**C4B (Complement C4-B preproprotein) in Macaca mulatta [H9YW54]**

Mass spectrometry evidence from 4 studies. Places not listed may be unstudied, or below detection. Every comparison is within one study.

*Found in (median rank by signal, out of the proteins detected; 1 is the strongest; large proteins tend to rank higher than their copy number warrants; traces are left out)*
- cerebrospinal fluid  no. 17 of 750 (1 study)
- aqueous humor  no. 20 of 170 (1 study)
- thyroid gland  no. 230 of 5000 (1 study)
- carotid artery  no. 430 of 4500 (1 study)
- uterus  no. 550 of 4800 (1 study)
- lung  no. 650 of 6200 (1 study)
- liver  no. 580 of 4900 (1 study)
- facial skin  no. 500 of 3400 (1 study)
- skin of back  no. 670 of 5300 (1 study)
- adrenal gland  no. 970 of 7100 (1 study)
- heart  no. 740 of 3300 (1 study)
- spleen  no. 1100 of 6400 (1 study)
- pituitary gland  no. 1200 of 7200 (1 study)
- thymus  no. 1600 of 6800 (1 study)
- pancreas  no. 1900 of 5300 (1 study)
- ovary  no. 2100 of 4400 (1 study)
- femoral vein  no. 1900 of 3300 (1 study)
- aortic arch  no. 3100 of 4800 (1 study)
- duodenum  no. 3800 of 5900 (1 study)
- cecum  no. 4300 of 6500 (1 study)

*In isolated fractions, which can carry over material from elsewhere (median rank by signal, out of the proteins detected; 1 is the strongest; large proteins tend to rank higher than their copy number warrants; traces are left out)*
- blood plasma, depleted of abundant proteins  no. 2 of 300 (1 study)